## Ixodes ricinus A0A131XVD3 – putative m20 domain-containing peptidase

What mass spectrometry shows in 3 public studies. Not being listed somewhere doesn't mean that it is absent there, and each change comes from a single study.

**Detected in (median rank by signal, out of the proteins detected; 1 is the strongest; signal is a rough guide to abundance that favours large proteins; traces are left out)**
* midgut: rank 210 of 800 (3 studies, 150 to 220)

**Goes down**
* 3 days of feeding vs unfed, in midgut of adult female Ixodes ricinus ticks: 3.3x (n=3)
* 5 days of feeding vs unfed, in midgut of adult female Ixodes ricinus ticks: 9.9x (n=3)
* 11 days after detachment vs unfed, in midgut of adult female Ixodes ricinus ticks: 2.7x (n=3)